**TATDN3 – Deoxyribonuclease TATDN3, Homo sapiens**

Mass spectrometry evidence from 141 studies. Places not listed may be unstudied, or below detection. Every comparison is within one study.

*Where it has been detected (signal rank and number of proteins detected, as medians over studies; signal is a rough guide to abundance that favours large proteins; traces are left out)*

• subcutaneous adipose tissue	#1500 of 3900 (1 study)
• brain organoids (Homo sapiens with Oropouche virus)	#1800 of 5200 (1 study)
• soleus muscle	#1600 of 3600 (1 study)
• mammary xenograft tumor (Homo sapiens with Mus musculus)	#2900 of 8100 (1 study)
• 22Rv1 cells	#2500 of 6000 (2 studies, 2400 to 2700)
• heart left ventricle	#2800 of 6800 (2 studies, 2200 to 3300)
• left ventricle	#2700 of 6100 (2 studies, 2500 to 2800)
• urothelial cells (Homo sapiens with BK polyomavirus)	#3100 of 7500 (1 study)
• exocrine pancreas	#2800 of 5800 (2 studies, 1900 to 3600)
• brain	#2900 of 6300 (1 study)
• urothelial cells	#3200 of 7500 (1 study)
• bone marrow plasma cells	#2300 of 3900 (1 study)
• adrenal gland	#3000 of 6300 (1 study)
• Ramos cells	#3100 of 6700 (2 studies, 2200 to 3900)
• right atrium	#2700 of 5200 (2 studies, 2200 to 3200)
• hippocampus	#2500 of 4100 (1 study)
• Merkel cell carcinoma xenograft tumor (Homo sapiens with Mus musculus)	#4100 of 11000 (1 study)
• pancreatic islets	#3400 of 6900 (1 study)
• iPSC-derived macrophages	#3400 of 7200 (2 studies, 3100 to 3700)
• pancreatic cancer cells	#3400 of 7000 (2 studies, 3300 to 3600)
• myocardium	#3200 of 6000 (1 study)
• COR-L24 cells	#3900 of 8500 (1 study)
• heart	#2800 of 4200 (1 study)
• cultured breast cell line	#3600 of 6900 (1 study)
• renal proximal tubular epithelial cells	#3900 of 7500 (1 study)
• Jurkat cells	#3900 of 7500 (6 studies, 2800 to 5400)
• diffuse intrinsic pontine glioma cells	#2900 of 4100 (1 study)
• interventricular septum	#3300 of 5400 (1 study)
• choroid plexus organoids	#3600 of 6300 (1 study)
• HT-29 cells	#3900 of 7500 (1 study)
• MD55A3 cells	#4000 of 7700 (1 study)
• renal proximal tubular epithelial cells (Homo sapiens with BK polyomavirus)	#3900 of 7500 (1 study)
• white matter	#3800 of 6900 (1 study)
• peripheral blood mononuclear cells	#3500 of 5900 (2 studies, 2900 to 4100)
• HEK293T cells	#4200 of 7800 (9 studies, middle half 3500 to 4400)
• left atrium	#3400 of 5300 (1 study)
• LNCaP cells	#4200 of 7700 (2 studies, 3800 to 4500)
• mobilized peripheral blood CD34+ cells	#4300 of 8300 (1 study)
• Mast97 cells	#4500 of 8700 (1 study)
• liver	#3700 of 5900 (2 studies, 2600 to 4800)
• articular chondrocytes	#4200 of 7200 (1 study)
• SW620 cells	#4100 of 7200 (1 study)
• testis	#3700 of 5700 (1 study)
• cancer cell lines	#4300 of 7300 (1 study)
• prostate cancer cells	#5000 of 9600 (1 study)
• sperm	#4200 of 6800 (2 studies, 2600 to 5800)
• RCC4 cells	#4000 of 6300 (1 study)
• MCF10A cells	#4600 of 8300 (2 studies, 4200 to 5000)
• TT cells	#4600 of 8100 (1 study)
• K562 cells	#4500 of 7600 (6 studies, 3400 to 5200)
• thoracic aorta	#4300 of 6800 (1 study)
• cultured adipocytes	#4100 of 6000 (1 study)
• A549 cells (Homo sapiens with Influenza A virus)	#4900 of 8600 (1 study)
• CD34+ hematopoietic stem/progenitor cells	#4400 of 7000 (1 study)
• neurons	#4000 of 5800 (1 study)
• prefrontal cortex	#4900 of 8500 (1 study)
• medulloblastoma	#4800 of 8200 (1 study)
• MV4-11 cells	#4900 of 8400 (2 studies, 4100 to 5600)
• skin tumor	#4300 of 6500 (1 study)
• medulloblastoma tumor	#4900 of 8300 (1 study)
• leukemic stem/progenitor cells	#4700 of 7800 (1 study)
• fibroblasts (Homo sapiens with Murine respirovirus)	#4600 of 7300 (1 study)
• microglia	#4600 of 7200 (1 study)
• pancreatic neuroendocrine neoplasm	#4500 of 7000 (1 study)
• fibroblasts	#4700 of 7300 (1 study)
• MAST109 cells	#5100 of 8700 (1 study)
• cancer-associated fibroblasts	#4500 of 6700 (2 studies, 4200 to 4700)
• pancreas	#4300 of 6200 (1 study)
• induced pluripotent stem cells	#5100 of 8500 (2 studies, 4700 to 5500)
• H460 cells	#4500 of 6500 (1 study)
• kidney tubulointerstitium	#4700 of 6800 (1 study)
• AML cells	#4600 of 6600 (1 study)
• LS180 cells	#6000 of 11000 (1 study)
• U2OS cells	#5300 of 8700 (3 studies, 4800 to 6700)
• breast	#4900 of 7300 (1 study)
• skin organoid epidermis	#4800 of 7100 (1 study)
• MM.1S cells	#5200 of 8300 (1 study)
• WM239A cells	#4900 of 7200 (1 study)
• SH-SY5Y cells	#5600 of 9400 (5 studies, 4800 to 6400)
• SK-N-BE(2) cells	#5000 of 7600 (1 study)
• Flp-In 293 cells	#5100 of 7700 (1 study)
• A549 cells	#5100 of 7700 (2 studies, 5000 to 5200)
• aortic endothelial cells	#5400 of 8600 (1 study)
• LP-1 cells	#5300 of 8100 (1 study)
• HEK293 cells	#5500 of 8600 (6 studies, 4400 to 6300)
• BT-549 cells	#5100 of 7500 (1 study)
• OPM-2 cells	#5300 of 8100 (1 study)
• 1321N1 cells	#6100 of 11000 (1 study)
• HCT116 cells	#5300 of 8000 (4 studies, 4500 to 6200)
• KCNR cells	#5600 of 8700 (1 study)
• Huh7 cells	#6200 of 11000 (1 study)
• T-ALL cells	#5200 of 7500 (1 study)
• HUVEC	#5500 of 8500 (1 study)
• iPSC-derived retinal pigment epithelium	#5200 of 7600 (1 study)
• lung endothelial cells	#5500 of 8500 (1 study)
• HMC3 cells	#5500 of 8200 (1 study)
• cardiac endothelial cells	#5700 of 8400 (1 study)
• kidney endothelial cells	#5700 of 8500 (1 study)
• endothelial colony forming cells	#5700 of 8300 (1 study)
• SK-MEL-28 cells	#6500 of 11000 (1 study)
• liver endothelial cells	#5900 of 8400 (1 study)
• kidney tubular epithelial cells	#6100 of 9200 (1 study)
• brain endothelial cells	#5900 of 8500 (1 study)
• D283 Med cells	#6300 of 9600 (1 study)
• HAP1 cells	#6200 of 9000 (2 studies, 5800 to 6500)
• T-REx-293 cells	#6200 of 8900 (1 study)
• MDA-MB-468 cells	#6900 of 11000 (1 study)
• iPSC-derived cardiomyocytes	#7400 of 11000 (1 study)

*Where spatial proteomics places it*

• cytosol (UniProt gives nucleus)	HEK293 cells

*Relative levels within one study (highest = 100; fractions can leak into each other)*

• haematopoietic and lymphoid cancer cell lines 100, autonomic ganglia cancer cell lines 66, skin cancer cell lines 62, lung cancer cell lines 62, down to central nervous system cancer cell lines 34
• SK-BR-3 cells 100, HCC1569 cells 74, HCC1954 cells 58, LCC2 cells 55, down to MCF7 cells 39
• T47D cells 100, HCC1419 cells 64, MDA-MB-157 cells 53, HCC1143 cells 47, down to MCF7 cells 25
• HCC1599 cells 100, HCC1937 cells 50, SUM185PE cells 49, MDA-MB-468 cells 44, down to HCC2157 cells 37
• COR-L24 cells 100, TT cells 55, KYSE-270 cells 24
• Jurkat cells 100, HEK293T cells 82, SK-N-AS cells 30, CAL-33 cells 24

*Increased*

• 22Rv1 prostate cancer cells vs benign RWPE-1 cells, both in MEM — human 22Rv1 prostate cancer cells vs human RWPE-1 benign prostate epithelial cells — 2.9× (n=3)
• embryoid body differentiation vs undifferentiated stem cells — embryoid bodies differentiated from human HS980 embryonic stem cells vs human HS980 embryonic stem cells — 1.5× (n=3)
• replicative senescent vs proliferative, both ATP-supplemented — NP-40-soluble fraction of human IMR90 lung fibroblasts — 1.9× (n=4)
• serum starvation (0.01% FBS, 1 day) vs complete medium — proliferative early-passage human IMR90 lung fibroblasts — 1.7× (n=3)
• day 4 vs day 0 of neuronal differentiation — H9 human embryonic stem cells differentiating into induced neurons by NGN2 induction — 1.8× (n=2)
• day 6 vs day 0 of neuronal differentiation — H9 human embryonic stem cells differentiating into induced neurons by NGN2 induction — 1.6× (n=2)
• day 8 vs day 0 of neuronal differentiation — H9 human embryonic stem cells differentiating into induced neurons by NGN2 induction — 1.8× (n=2)
• day 10 vs day 0 of neuronal differentiation — H9 human embryonic stem cells differentiating into induced neurons by NGN2 induction — 1.8× (n=2)
• day 12 vs day 0 of neuronal differentiation — H9 human embryonic stem cells differentiating into induced neurons by NGN2 induction — 1.7× (n=2)
• day 14 of neuronal differentiation vs undifferentiated iPSCs — human KOLF2.1J iPSCs differentiated into neurons in culture — 2.5× (n=5)
• day 21 of neuronal differentiation vs undifferentiated iPSCs — human KOLF2.1J iPSCs differentiated into neurons in culture — 2.1× (n=5)
• imatinib-resistant ImR vs parental K562, both drug-free — human K562 chronic myeloid leukemia cells and their imatinib-resistant derivative ImR — 2.2× (n=4)
• ALKAL2 with lorlatinib vs ALKAL2 alone, 24 h — human NB1 neuroblastoma cells — 1.4× (n=2)
• day 3 vs day 0 of neuronal induction, 2D culture — human ReNcell neural stem cells differentiated into neurons — 2.2× (n=2)
• day 8 vs day 0 of neuronal induction, 2D culture — human ReNcell neural stem cells differentiated into neurons — 2.7× (n=2)
• day 18 vs day 0 of neuronal induction, 2D culture — human ReNcell neural stem cells differentiated into neurons — 2.2× (n=2)
• differentiation for 10 days vs undifferentiated, wild type — human SH-SY5Y neuroblastoma cells — 2× (n=3)
• early-onset Alzheimer's disease vs age-matched cognitively unimpaired younger controls — post-mortem middle temporal lobe grey matter from human donors — 1.5× (n=11)

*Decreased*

• DZNep vs vehicle, SARS-CoV infected — human A549-ACE2 cells — quantified only in SARS-CoV vehicle (n=4)
• DZNep vs vehicle, SARS-CoV-2 infected — human A549-ACE2 cells — quantified only in SARS-CoV-2 vehicle (n=4)
• EBV infection (2 days) vs uninfected — primary B cells isolated from human peripheral blood and cultured — 1.6× (n=3)
• EBV infection (4 days) vs uninfected — primary B cells isolated from human peripheral blood and cultured — 2.3× (n=3)
• EBV infection (7 days) vs uninfected — primary B cells isolated from human peripheral blood and cultured — 2.2× (n=3)
• EBV infection (14 days) vs uninfected — primary B cells isolated from human peripheral blood and cultured — 2.6× (n=3)
• EBV infection (28 days) vs uninfected — primary B cells isolated from human peripheral blood and cultured — 2.4× (n=3)
• hypoxia (1% O2, 1 week) vs normoxia (21% O2) — human HEK293 wild-type cells — quantified only in Normoxia (n=3)
• chronic heat stress 39 °C for 4 days vs 37 °C, wild type — human HEK293T cells — 1.7× (n=3)
• iPSC 201B7 vs parental dermal fibroblasts — human induced pluripotent stem cells 201B7 vs human dermal fibroblasts HDF1388 in culture — 1.6× (n=3)
• temozolomide for 6 days vs untreated — human U251 glioblastoma cells under continuous temozolomide treatment — 2.6× (n=5)
• temozolomide for 10 days vs untreated — human U251 glioblastoma cells under continuous temozolomide treatment — 2.4× (n=5)

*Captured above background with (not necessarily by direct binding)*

• TurboID-CSN5 with biotin vs without biotin — streptavidin pull-downs from human RPMI8226 cells expressing TurboID-CSN5 — quantified only in biotin (n=3)

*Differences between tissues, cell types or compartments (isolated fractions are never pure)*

• primary adipocytes vs stromal vascular fraction — Homo sapiens — 1.7× higher (n=7)
• nucleus vs cytosol, resting cells — Homo sapiens CD4+ T cells — 3.4× lower (n=3)
• membrane/organelle fraction vs cytosol, resting cells — Homo sapiens CD4+ T cells — 2.1× lower (n=3)